Drosophila melanogaster RpL36 Large ribosomal subunit protein eL36

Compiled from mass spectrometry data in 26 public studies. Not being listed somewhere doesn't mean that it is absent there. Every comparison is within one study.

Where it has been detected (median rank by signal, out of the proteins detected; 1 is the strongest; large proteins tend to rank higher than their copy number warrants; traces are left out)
prepupa: #69 of 6900 (1 study)
testis: #150 of 5700 (1 study)
S2R+ cells: #260 of 4200 (1 study)
larva: #330 of 5100 (2 studies, 54 to 600)
S2 cells: #200 of 1400 (1 study)
S2 cells (Drosophila melanogaster with Cricket paralysis virus): #170 of 750 (2 studies, 100 to 240)
flight muscle: #340 of 2200 (1 study)
whole body: #400 of 2500 (4 studies, 85 to 460)
male accessory gland: #360 of 1500 (1 study)
head: #950 of 4600 (4 studies, 220 to 2400)
trachea: #480 of 700 (1 study)
midgut: #740 of 1400 (3 studies, 480 to 780)
female reproductive tract: #820 of 1700 (1 study)
embryo: #1000 of 1600 (1 study)
preblastoderm embryo extract: #1300 of 2500 (1 study)

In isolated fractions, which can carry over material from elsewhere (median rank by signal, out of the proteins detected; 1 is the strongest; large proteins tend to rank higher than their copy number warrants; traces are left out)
L2-4 cells, final pellet: #14 of 3300 (1 study)
L2-4 cells, membranes: #20 of 3900 (1 study)
L2-4 cells, cytoplasm: #19 of 3300 (1 study)
L2-4 cells, soluble nuclear extract: #26 of 3800 (1 study)
embryo, nucleus: #36 of 3600 (1 study)
L2-4 cells, chromatin: #68 of 3400 (1 study)
embryo, nuclear matrix: #86 of 1300 (1 study)
S2 cells, lipid droplets: #210 of 4100 (1 study)
Kc167 cells, nucleus: #240 of 3600 (1 study)

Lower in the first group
RNase A treatment vs untreated, both with nuclear stabilization, in nuclear matrix isolated from nuclei of Drosophila melanogaster embryos: 3.5x (n=2)
POLγ exonuclease-deficient mtDNA mutator vs tamas wild-type control, in fat body of third instar Drosophila melanogaster larvae: 2.2x (n=4)
P. entomophila infection (16 h) vs uninfected, in dissected guts of adult male Drosophila melanogaster: 1.6x (n=5)
P. entomophila infection (16 h) vs uninfected, in dissected guts of adult female Drosophila melanogaster: 1.9x (n=5)